## P01638 (Ig kappa chain V-V region L6), Mus musculus

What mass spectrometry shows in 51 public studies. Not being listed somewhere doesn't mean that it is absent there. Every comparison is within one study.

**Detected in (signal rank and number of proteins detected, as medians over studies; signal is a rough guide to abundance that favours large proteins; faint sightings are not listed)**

- ascites | rank 76 of 1500 (2 studies, 47 to 110)
- blood serum | rank 140 of 600 (2 studies, 100 to 170)
- blood plasma | rank 140 of 420 (8 studies, middle half 120 to 150)
- blood plasma (Mus musculus with Candida albicans) | rank 160 of 450 (1 study)
- urine | rank 360 of 1300 (2 studies, 320 to 400)
- splenic red pulp macrophages | rank 950 of 6400 (1 study)
- visceral adipose tissue | rank 1300 of 8700 (1 study)
- bronchoalveolar lavage fluid | rank 630 of 1900 (2 studies, 93 to 1200)
- adult worm (Schistosoma mansoni with Mus musculus) | rank 580 of 1300 (1 study)
- subcutaneous adipose tissue | rank 1600 of 8700 (1 study)
- cecal contents (microbial community with Mus musculus) | rank 780 of 1800 (1 study)
- spleen | rank 2000 of 5400 (5 studies, 910 to 3800)
- brown adipose tissue | rank 2700 of 7000 (2 studies, 2300 to 3100)
- B cells | rank 2500 of 6000 (1 study)
- colon | rank 2600 of 6400 (2 studies, 1900 to 3300)
- marginal zone B cells | rank 2300 of 4900 (1 study)
- splenic marginal zone B cells | rank 2300 of 4900 (1 study)
- alveolar macrophages | rank 2200 of 4000 (1 study)
- liver | rank 3000 of 6000 (11 studies, middle half 2200 to 3200)
- heart | rank 2700 of 4900 (2 studies, 2500 to 3000)
- activated B cells | rank 3600 of 7800 (2 studies, 3400 to 3700)
- spleen B cells | rank 3200 of 5900 (2 studies, 2600 to 3800)
- ileum | rank 3500 of 6100 (1 study)
- ovary | rank 3900 of 5900 (1 study)
- small intestine | rank 4200 of 6900 (1 study)
- kidney | rank 4200 of 6000 (3 studies, 3300 to 4500)
- peritoneal macrophages | rank 4700 of 6800 (1 study)

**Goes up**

- high-fat diet vs regular chow diet, 6 months — aorta of Ldlr-deficient mice — 4.9x (n=4)
- malaria-associated ARDS at 7 days post-infection vs uninfected control — serum of adult male DBA/2 mice — 1.7x (n=4)
- malaria-associated ARDS at 9 days post-infection vs uninfected control — serum of adult male DBA/2 mice — 3.9x (n=4)
- malaria-associated ARDS at 9 days post-infection vs uninfected control — DTT/ACN-treated serum of adult male DBA/2 mice — 4.2x (n=4)
- malaria-associated ARDS at 7 days post-infection vs uninfected control — TCA/acetone-precipitated serum of adult male DBA/2 mice — 2x (n=4)
- malaria-associated ARDS at 9 days post-infection vs uninfected control — TCA/acetone-precipitated serum of adult male DBA/2 mice — 5.4x (n=4)
- RDEB vs wild type, 10 weeks old — forepaws of mice — 20x (n=3)
- bleomycin (21 days) vs PBS, in wild type — lung of adult C57BL/6J mice — 1.9x (n=3)
- imiquimod with vehicle gel vs vehicle gel only — back skin of adult mice — quantified only in IMQ + vehicle (n=6)

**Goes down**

- activated vs naive — primary B cells from mouse lymph nodes — 2x (n=3)
- anti-IgM + anti-CD40 (40 h) vs naive — B cells purified from lymph nodes of adult C57BL/6 mice — 1.9x (n=3)
- anti-IgM + anti-CD40 + IL-4 (40 h) vs naive — B cells purified from lymph nodes of adult C57BL/6 mice — 2x (n=3)
- anti-IgM + IL-4 (40 h) vs naive — B cells purified from lymph nodes of adult C57BL/6 mice — 1.5x (n=3)
- sepsis-associated acute kidney injury vs sepsis without kidney injury, both 24 h after LPS — kidney of adult male C57BL/6 mice — 3.4x (n=6)
- Adh5 knockout vs wild type, both bleomycin-treated — lung of adult C57BL/6J mice — 1.4x (n=3)
- 24 h 2D culture of primary hepatocytes vs whole liver — primary hepatocytes isolated from liver of adult male C57BL/6NTac mice and 2D-cultured vs liver of adult male C57BL/6NTac mice — quantified only in Liver (n=8)

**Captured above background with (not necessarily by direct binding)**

- anti-Z-AAT immunoprecipitation in PiZ mice vs in wild-type mice — anti-human alpha-1 antitrypsin immunoprecipitates from livers of male C57BL/6J mice — 3.7x (n=4)

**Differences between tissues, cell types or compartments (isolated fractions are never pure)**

- thymus vs spleen — Mus musculus — quantified only in spleen (n=3)